# Sus scrofa DOCK10 – Dedicator of cytokinesis 10

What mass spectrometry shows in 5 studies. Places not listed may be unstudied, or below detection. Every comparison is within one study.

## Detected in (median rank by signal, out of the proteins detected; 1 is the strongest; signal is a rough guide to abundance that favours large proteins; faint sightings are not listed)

• peripheral blood mononuclear cells  no. 690 of 2800 (1 study)
• granulosa cells  no. 1900 of 4300 (1 study)
• jejunum  no. 2200 of 3500 (1 study)
• lung  no. 2900 of 4600 (1 study)
• lung  no. 3700 of 6100 (1 study)